# Saccharomyces cerevisiae BAP3 – Valine amino-acid permease

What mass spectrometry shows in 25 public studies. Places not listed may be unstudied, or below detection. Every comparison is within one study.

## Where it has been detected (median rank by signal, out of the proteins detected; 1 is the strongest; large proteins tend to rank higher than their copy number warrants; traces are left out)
- cultured cells	rank 2100 of 3800 (14 studies, middle half 1600 to 2400)

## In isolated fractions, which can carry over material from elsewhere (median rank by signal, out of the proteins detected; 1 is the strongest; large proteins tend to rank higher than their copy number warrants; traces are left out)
- cultured cells, ER membranes, Elo3 immunoisolation	rank 230 of 2100 (1 study)
- cultured cells, ER membranes, Rtn1 immunoisolation	rank 270 of 2300 (1 study)
- cultured cells, 24,000 g pellet	rank 860 of 3400 (1 study)
- cultured cells, nucleus	rank 860 of 3400 (1 study)
- cultured cells, 12,000 g pellet	rank 900 of 3600 (1 study)
- cultured cells, vacuolar membrane	rank 790 of 2600 (1 study)

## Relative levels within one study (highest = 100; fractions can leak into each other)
- fractions of cultured cells: ER membranes, Rtn1 immunoisolation 100, carbonate-washed membranes 48, crude membranes 22, whole 7
- fractions of cultured cells: 12,000 g pellet 100, 24,000 g pellet 89, 6,000 g pellet 66, 3,000 g pellet 43, down to 78,000 g pellet 31

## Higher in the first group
- Saccharomyces cerevisiae cells; 2 h recovery vs YPE growth, wild type: 1.5× (n=3)
- Saccharomyces cerevisiae BY4741 yeast cells; spe1 deletion vs wild type, both under 6 h nitrogen starvation: 2.1× (n=4)
- vacuoles isolated from Saccharomyces cerevisiae cells; vps1 deletion vs wild type: 3× (n=3)

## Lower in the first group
- Saccharomyces cerevisiae BY4741 cells; 2 h glycerol at 37°C vs glucose, wild type: 1.6× (n=4)
- clarified lysate of Saccharomyces cerevisiae BY4742 cells from log-phase culture; desiccated and rehydrated soluble fraction vs total lysate: 1.9× (n=3)
- whole cells of Saccharomyces cerevisiae strain BY4741; oleate vs glucose as carbon source: 2.2× (n=4)
- haploid Saccharomyces cerevisiae cells grown in SCD medium; prior heat shock vs no heat shock, 1 h glucose starvation: 4.9× (n=4)
- haploid Saccharomyces cerevisiae cells grown in SCD medium; prior heat shock vs no heat shock, 20 h glucose starvation: 2.7× (n=4)
- haploid Saccharomyces cerevisiae cells grown in SCD medium; prior heat shock vs no heat shock, 1 h glucose starvation with antimycin A: 3.8× (n=4)
- haploid Saccharomyces cerevisiae cells grown in SCD medium; prior heat shock vs no heat shock, 20 h glucose starvation with antimycin A: 3.4× (n=4)

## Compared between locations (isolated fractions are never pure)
- Saccharomyces cerevisiae cells expressing Elo3 bait grown in SCD complete medium; Elo3-isolated ER membranes vs whole cell lysate: 23× higher (n=3)
- Saccharomyces cerevisiae cells expressing Rtn1 bait grown in SCD complete medium; Rtn1-isolated ER membranes vs whole cell lysate: 18× higher (n=3)

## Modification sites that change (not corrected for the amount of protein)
- S64 phosphorylation (P41815): Saccharomyces cerevisiae cells grown in SD medium; 8 days of starvation vs exponential growth, both untreated: quantified only in day 8 untreated (n=3)
- S8 phosphorylation (P41815): Saccharomyces cerevisiae wild-type cells grown in synthetic dextrose complete medium; nitrogen starvation vs exponential growth, wild type: 6× higher (n=6)
- S82 phosphorylation (P41815): Saccharomyces cerevisiae wild-type cells grown in synthetic dextrose complete medium; nitrogen starvation vs exponential growth, wild type: 2.3× higher (n=6)
- S9 phosphorylation (P41815): Saccharomyces cerevisiae wild-type cells grown in synthetic dextrose complete medium; nitrogen starvation vs exponential growth, wild type: 6.1× higher (n=6)
- T77 phosphorylation (P41815): Saccharomyces cerevisiae wild-type cells grown in synthetic dextrose complete medium; nitrogen starvation vs exponential growth, wild type: 3.5× higher (n=6)